# Caenorhabditis elegans Transmembrane protein 135 homolog (tmem-135)

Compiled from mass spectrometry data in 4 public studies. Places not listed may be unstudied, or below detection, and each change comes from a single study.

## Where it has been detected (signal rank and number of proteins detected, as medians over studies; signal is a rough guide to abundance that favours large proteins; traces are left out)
• intestine: rank 1500 of 2100 (1 study)
• whole body: rank 2900 of 5800 (2 studies)

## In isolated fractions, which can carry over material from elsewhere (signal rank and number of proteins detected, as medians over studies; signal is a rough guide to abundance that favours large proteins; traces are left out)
• L4 larva, mitochondria: rank 1400 of 5900 (1 study)

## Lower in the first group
• whole adult Caenorhabditis elegans worms fed E. coli HT115; ncl-1 RNAi vs control RNAi at adult day 2: 1.5x (n=5)
• whole adult Caenorhabditis elegans worms fed E. coli HT115; adult day 12 vs adult day 2, both control RNAi: 2.1x (n=5)

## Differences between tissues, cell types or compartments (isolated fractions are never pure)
• Caenorhabditis elegans; gonad vs intestine, single-worm tissue: quantified only in intestine, 1 worm (n=6)